Cdc42-GFP interactors versus GFP alone in human hTERT-immortalized umbilical vein endothelial cells infected with Neisseria meningitidis

Cdc42 is a Rho-family GTPase that controls actin assembly, partly by activating N-WASP, which in turn stimulates the Arp2/3 complex. Endothelial cells expressing wild-type Cdc42 fused to GFP, or GFP alone, were infected with Neisseria meningitidis. This bacterium adheres by type IV pili and deforms the host plasma membrane into protrusions. Proteins bound to anti-GFP beads were compared between the two baits.

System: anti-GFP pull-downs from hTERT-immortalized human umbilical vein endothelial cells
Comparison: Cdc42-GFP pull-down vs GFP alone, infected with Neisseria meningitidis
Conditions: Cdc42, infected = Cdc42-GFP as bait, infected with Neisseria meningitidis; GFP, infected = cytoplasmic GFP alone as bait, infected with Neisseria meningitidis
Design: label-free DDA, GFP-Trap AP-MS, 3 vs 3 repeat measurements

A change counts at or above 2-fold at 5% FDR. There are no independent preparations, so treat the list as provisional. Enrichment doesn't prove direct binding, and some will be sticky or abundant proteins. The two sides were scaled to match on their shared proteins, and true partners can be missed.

Of 192 proteins compared, 5 were enriched.

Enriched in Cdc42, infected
MYL6 Myosin light polypeptide 6; 11x
CALM3/CALM2/CALM1 Calmodulin-3; 10x

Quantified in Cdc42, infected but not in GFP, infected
CDC42 Cell division control protein 42 homolog; 3/3 replicates
ARHGDIA Rho GDP-dissociation inhibitor 1; 3/3 replicates
CDC42EP1 Cdc42 effector protein 1; 3/3 replicates

Cdc42 was recovered together with two known partners: Rho GDP-dissociation inhibitor 1 (ARHGDIA), which holds GDP-bound Rho GTPases in the cytosol, and the effector CDC42EP1. Myosin light chain 6 and calmodulin were also strongly enriched with the Cdc42 bait.